Chlorocebus sabaeus GRN (Granulin precursor) [A0A0D9S0V3]

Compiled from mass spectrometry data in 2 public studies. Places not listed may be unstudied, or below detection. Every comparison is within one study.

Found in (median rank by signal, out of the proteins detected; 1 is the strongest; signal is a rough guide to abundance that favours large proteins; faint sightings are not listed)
- COS-7 cells  rank 2000 of 7900 (1 study)
- Vero E6 cells  rank 2400 of 6100 (1 study)
- Vero E6 cells (Chlorocebus sabaeus with Severe acute respiratory syndrome coronavirus 2)  rank 2900 of 6100 (1 study)